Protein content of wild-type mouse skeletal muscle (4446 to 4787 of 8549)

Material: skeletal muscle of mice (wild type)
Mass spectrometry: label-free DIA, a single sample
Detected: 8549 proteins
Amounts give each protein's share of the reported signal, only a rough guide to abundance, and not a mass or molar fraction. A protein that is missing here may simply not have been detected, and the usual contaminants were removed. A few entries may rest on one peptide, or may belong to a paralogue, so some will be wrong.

Rank,Gene name,Amount (ppm)
4446,Borcs6,10
4447,Znf598,10
4448,R3hdm4,10
4449,Upf2,10
4450,Smg9,10
4451,Gpn1,10
4452,Ube2q1,10
4453,Espl1,10
4454,Cog2,10
4455,Nrgn,10
4456,Specc1l,10
4457,Pdss2,10
4458,Arhgap10,10
4459,Washc1,10
4460,Rptor,10
4461,Ubxn7,10
4462,P3h1,10
4463,Gatad2b,10
4464,Dnttip1,10
4465,Prpsap2,10
4466,Zhx2,10
4467,Ncoa6,10
4468,Ranbp9,10
4469,Trmu,10
4470,Fnbp1,10
4471,Plbd2,10
4472,Prkd2,10
4473,Znf768,10
4474,Elp2,10
4475,Pet117,10
4476,Cpn2,10
4477,Atp7b,10
4478,Phax,10
4479,Clca1,10
4480,Kcnma1,10
4481,Hectd3,10
4482,Mrps18c,10
4483,Tmem147,10
4484,Cd248,10
4485,Mettl3,10
4486,Cnih1,10
4487,Rrm2,10
4488,Pfas,10
4489,Krtcap2,10
4490,Aldh1l1,10
4491,Micu3,10
4492,Asb2,10
4493,Cyba,10
4494,Washc2,10
4495,Arhgef12,10
4496,Bop1,10
4497,Cd74,10
4498,Shc1,10
4499,Yod1,10
4500,Tjp2,10
4501,Ivns1abp,10
4502,Dip2b,10
4503,Spats2l,10
4504,Anapc1,10
4505,Smap1,10
4506,Nfia,10
4507,Exoc5,10
4508,H2-T23,10
4509,Zfyve21,10
4510,Yap1,10
4511,Uri1,10
4512,Rpp30,10
4513,Commd6,10
4514,Egfr,10
4515,Ncf1,10
4516,Fkbp14,10
4517,Klhl30,10
4518,Aldh3b3,10
4519,Ramac,10
4520,Hmgn3,10
4521,Myd88,10
4522,Ube2e3,9.9
4523,Mtg1,9.9
4524,Nipsnap3b,9.9
4525,Lifr,9.9
4526,Rdh10,9.9
4527,Tmem68,9.9
4528,Exoc1,9.9
4529,Tmcc1,9.9
4530,Mphosph8,9.9
4531,Cyb5r4,9.9
4532,Kif3a,9.9
4533,Iscu,9.9
4534,Sestd1,9.9
4535,Cdkn2c,9.9
4536,D17h6s53e,9.9
4537,Rasgrp2,9.9
4538,Rbmx,9.9
4539,Sap30l,9.8
4540,Psme3ip1,9.8
4541,Helb,9.8
4542,Smox,9.8
4543,Plekho2,9.8
4544,Dnajc28,9.8
4545,Slc25a30,9.8
4546,Hdgfl2,9.8
4547,Ppil4,9.8
4548,Cd82,9.8
4549,Fmnl2,9.8
4550,Gpm6a,9.8
4551,Fmo2,9.8
4552,Ctr9,9.8
4553,Ngrn,9.7
4554,Crbn,9.7
4555,Pde4d,9.7
4556,Tmem19,9.7
4557,Lynx1,9.7
4558,Sigmar1,9.7
4559,Arrb1,9.7
4560,Krit1,9.7
4561,Uevld,9.7
4562,Cyp2d10,9.7
4563,Prp4k,9.7
4564,Ark2n,9.7
4565,Fam50a,9.7
4566,Trappc1,9.7
4567,Pi4k2a,9.7
4568,Adck1,9.7
4569,Phaf1,9.7
4570,Alpl,9.7
4571,Ctf1,9.7
4572,Snf8,9.6
4573,Nr2c2,9.6
4574,Erg28,9.6
4575,Ppp1r21,9.6
4576,Scaf8,9.6
4577,Sugp2,9.6
4578,Efnb1,9.6
4579,Dera,9.6
4580,Pwwp3a,9.6
4581,Ap3s1,9.6
4582,Hmgcs2,9.6
4583,Slc35e1,9.6
4584,Snrpb2,9.6
4585,Mlst8,9.6
4586,Uqcc4,9.6
4587,Slc12a9,9.6
4588,Fastkd2,9.6
4589,RO60,9.6
4590,Mea1,9.6
4591,Akr1c18,9.6
4592,Abca3,9.6
4593,Dock6,9.6
4594,Fbxw2,9.5
4595,Surf1,9.5
4596,Abi2,9.5
4597,Bclaf1,9.5
4598,Ggps1,9.5
4599,Nck2,9.5
4600,Slc25a19,9.5
4601,Grn,9.5
4602,Rnf31,9.5
4603,Isg20l2,9.5
4604,Tmem245,9.5
4605,Ube2a,9.5
4606,Pik3r1,9.5
4607,Jpt2,9.5
4608,Inip,9.5
4609,Dr1,9.5
4610,Ints5,9.5
4611,Rundc1,9.5
4612,Scgb1a1,9.5
4613,Ache,9.5
4614,Akr1b7,9.5
4615,Tram1,9.5
4616,Epx,9.5
4617,Bet1,9.5
4618,Zcchc8,9.5
4619,Tsc22d1,9.5
4620,Myadml2,9.5
4621,Tbc1d5,9.5
4622,Sdcbp,9.4
4623,Eef1akmt1,9.4
4624,Bst2,9.4
4625,Tnpo2,9.4
4626,Lage3,9.4
4627,Actn4,9.4
4628,Phf2,9.4
4629,Cdk4,9.4
4630,Mreg,9.4
4631,Septin4,9.4
4632,Zmat2,9.4
4633,Opa3,9.4
4634,Ddo,9.4
4635,Itsn2,9.4
4636,Pgap1,9.4
4637,Nxf1,9.4
4638,Arl6ip1,9.4
4639,Elp4,9.3
4640,Syne2,9.3
4641,Oga,9.3
4642,Higd1a,9.3
4643,Ccdc167,9.3
4644,Reps2,9.3
4645,Pf4,9.3
4646,Pip4p1,9.3
4647,Phldb2,9.3
4648,Stn1,9.3
4649,Ints7,9.3
4650,Rtf1,9.3
4651,Bcat1,9.3
4652,Abca8b,9.3
4653,Sema4d,9.3
4654,Rbbp5,9.3
4655,Itm2b,9.3
4656,Zfand6,9.3
4657,Slc9a1,9.3
4658,Ablim1,9.3
4659,Slc25a35,9.2
4660,Gorasp1,9.2
4661,Rnf181,9.2
4662,Tfb1m,9.2
4663,Pdf,9.2
4664,Cdc37l1,9.2
4665,Gpatch2,9.2
4666,Hdac4,9.2
4667,Prkcb,9.2
4668,Bacc1,9.2
4669,Fcsk,9.2
4670,Armh3,9.2
4671,Tbc1d13,9.2
4672,Med17,9.1
4673,Mprip,9.1
4674,Pgap3,9.1
4675,Tmprss13,9.1
4676,Plpp6,9.1
4677,Fbxo3,9.1
4678,Rps6ka4,9.1
4679,Fmnl1,9.1
4680,Tspan15,9.1
4681,St3gal6,9.1
4682,Odf2,9.1
4683,Cdk16,9.1
4684,Appl2,9
4685,Pip5k1a,9
4686,Ccser2,9
4687,Fadd,9
4688,Gimap1,9
4689,Aldh1b1,9
4690,Ptpn1,9
4691,Cask,9
4692,Mre11,9
4693,Tap2,9
4694,Ebf2,9
4695,Slc35g1,9
4696,Slain2,9
4697,Dhx36,9
4698,Tbc1d10b,9
4699,Lgr6,9
4700,Aebp1,9
4701,Ppig,9
4702,Mphosph10,9
4703,Ube2j2,8.9
4704,Prtn3,8.9
4705,Ppt1,8.9
4706,Ankrd52,8.9
4707,Ybey,8.9
4708,Scd1,8.9
4709,Bach1,8.9
4710,Plekhh3,8.9
4711,Jmy,8.9
4712,N4bp2l2,8.9
4713,Rnaseh1,8.9
4714,Slc30a1,8.9
4715,Gfra2,8.9
4716,Rprd1a,8.9
4717,Cpe,8.9
4718,Exoc6b,8.9
4719,Fam234b,8.9
4720,Trmt2a,8.9
4721,Cert1,8.9
4722,Aup1,8.9
4723,Tmem63b,8.9
4724,Mta1,8.9
4725,Tmod3,8.9
4726,Myo1b,8.8
4727,Arhgap29,8.8
4728,Sil1,8.8
4729,Rap2a,8.8
4730,Dcp1a,8.8
4731,Thoc6,8.8
4732,Pomp,8.8
4733,Galnt4,8.8
4734,Cdc23,8.8
4735,Mcm3,8.8
4736,Pclaf,8.8
4737,Kank3,8.8
4738,Smtn,8.8
4739,Cog6,8.8
4740,Ddx18,8.8
4741,Cnot10,8.8
4742,Acy3,8.8
4743,Dgka,8.8
4744,Rmc1,8.8
4745,Sting1,8.8
4746,Lztfl1,8.8
4747,Stat2,8.8
4748,Chodl,8.7
4749,Ggh,8.7
4750,Lipa,8.7
4751,Qsox2,8.7
4752,Apbb1,8.7
4753,Gna13,8.7
4754,Irf2bp2,8.7
4755,Mad2l1bp,8.7
4756,Nnmt,8.7
4757,Vps50,8.7
4758,Ndfip1,8.7
4759,Gosr1,8.7
4760,Plxna1,8.7
4761,Asap1,8.7
4762,Nip7,8.7
4763,Grm1,8.7
4764,Stk16,8.7
4765,Tspo,8.7
4766,Prodh,8.7
4767,Gabpa,8.7
4768,Slc30a7,8.7
4769,Slc25a28,8.7
4770,Col4a1,8.7
4771,Erfe,8.7
4772,Rdh13,8.6
4773,Cyp4b1,8.6
4774,Fam20b,8.6
4775,Gab1,8.6
4776,Cryzl1,8.6
4777,Hgh1,8.6
4778,Bcl2l1,8.6
4779,Hexa,8.6
4780,Tmem256,8.6
4781,Exoc3,8.6
4782,Smim11,8.6
4783,Smarca4,8.6
4784,Exosc9,8.6
4785,Fzd7,8.6
4786,Jak1,8.6
4787,Rpap1,8.6